# Rattus norvegicus Serine/arginine-rich splicing factor 6 (Srsf6)

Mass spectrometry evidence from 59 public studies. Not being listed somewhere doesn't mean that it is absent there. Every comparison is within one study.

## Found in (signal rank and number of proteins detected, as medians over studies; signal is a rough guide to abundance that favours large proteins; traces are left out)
- oligodendrocyte precursor cells  #200 of 3400 (1 study)
- NR8383 cells  #310 of 6000 (1 study)
- INS-1 cells  #370 of 5000 (1 study)
- INS-1 832/13 cells  #410 of 3200 (1 study)
- bone marrow mesenchymal stromal cells  #660 of 7300 (1 study)
- heart primordium  #700 of 7200 (1 study)
- spleen  #460 of 2600 (1 study)
- C6 cells  #360 of 1300 (1 study)
- RCS cells  #610 of 3400 (1 study)
- primitive heart tube  #920 of 7100 (1 study)
- INS-1E cells  #1000 of 6300 (2 studies, 890 to 1200)
- atrial cardiomyocytes  #880 of 4400 (1 study)
- prostate  #830 of 3900 (1 study)
- kidney  #1000 of 5100 (5 studies, 470 to 2000)
- cultured neuronal cells  #1300 of 6300 (1 study)
- cardiomyocytes  #1000 of 3500 (4 studies, 330 to 1600)
- cardiac fibroblasts  #960 of 2800 (1 study)
- testis  #980 of 2900 (3 studies, 710 to 1300)
- R28 cells  #1200 of 4200 (1 study)
- PC12 cells  #1200 of 3600 (1 study)
- primary hepatocytes  #930 of 2200 (1 study)
- spermatocytes  #1400 of 4300 (1 study)
- submandibular gland  #1500 of 4700 (1 study)
- astrocytes  #1300 of 3700 (1 study)
- glomerulus  #1800 of 6200 (1 study)
- colon  #1000 of 1800 (1 study)
- lung  #1800 of 5100 (3 studies, 830 to 2800)
- heart  #1900 of 5300 (4 studies, 1800 to 3400)
- spinal cord  #1800 of 4900 (3 studies, 1400 to 3800)
- kidney tubules  #2000 of 5900 (1 study)
- lateral septum  #1600 of 3800 (1 study)
- spermatids  #1800 of 4200 (1 study)
- liver  #1400 of 2600 (7 studies, 770 to 2400)
- cardiomyocyte-neuron co-culture  #1400 of 2500 (1 study)
- brain  #1600 of 3000 (4 studies, 590 to 2100)
- hippocampus  #2800 of 8000 (3 studies, 2700 to 3600)
- thymus  #2200 of 3800 (1 study)
- medial prefrontal cortex  #2400 of 4500 (1 study)
- Sertoli cells  #2400 of 4400 (1 study)
- nucleus accumbens  #2800 of 5900 (2 studies, 2400 to 3200)
- frontal cortex  #2700 of 4800 (1 study)
- cerebellum molecular layer  #2800 of 5100 (1 study)
- left ventricle  #2900 of 5400 (1 study)
- left atrium  #3000 of 5600 (1 study)
- right atrium  #3100 of 5700 (1 study)
- right ventricle  #3200 of 5300 (1 study)
- cerebellar white matter  #3300 of 4900 (1 study)

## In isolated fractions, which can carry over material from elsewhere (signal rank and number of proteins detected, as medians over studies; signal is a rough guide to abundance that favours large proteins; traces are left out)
- forebrain, nucleus  #24 of 850 (1 study)
- INS-1E cells, nucleus  #230 of 9300 (1 study)
- liver, microsomes  #1200 of 5400 (1 study)

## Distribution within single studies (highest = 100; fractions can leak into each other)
- spleen 100, testis 71, lung 51, kidney 49, down to heart 18
- testis 100, lung 60, kidney 55, skeletal muscle 27
- fractions of INS-1E cells: nucleus 100, whole 13, membranes 2, cytoplasm 1

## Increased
- membrane-enriched fraction of rat L6 myoblast cell line differentiated into myotubes; 7-day myotubes vs undifferentiated myoblasts: 1.3x (n=3)

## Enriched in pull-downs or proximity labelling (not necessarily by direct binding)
- RNA-interactome-capture pull-downs from cultured neonatal rat cardiomyocytes; UV crosslinked vs non-crosslinked, phenylephrine-treated cells: 2.4x (n=2)

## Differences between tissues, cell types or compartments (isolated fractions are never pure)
- femoral bone tissue of rats; defect callus with scaffold vs contralateral bone, non-diabetic rats, 21 days: 1.5x lower (n=4)
- Rattus norvegicus INS-1E cells; cytoplasm vs total lysate: 23x lower (n=3)
- Rattus norvegicus INS-1E cells; membrane fraction vs total lysate: 7.8x lower (n=3)
- Rattus norvegicus INS-1E cells; nucleus vs total lysate: 7.4x higher (n=3)
- Rattus norvegicus; testis vs liver, both fresh frozen: 2.3x higher (n=4)
- Rattus norvegicus; testis vs kidney: 1.8x higher (n=4)

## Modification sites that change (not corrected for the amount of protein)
- S310 phosphorylation (G3V6S8): differentiated rat L6 myotubes; DNP vs untreated: 1.9x higher (n=4)
- S310 phosphorylation (G3V6S8): differentiated rat L6 myotubes; aripiprazole vs untreated: 2.2x higher (n=4)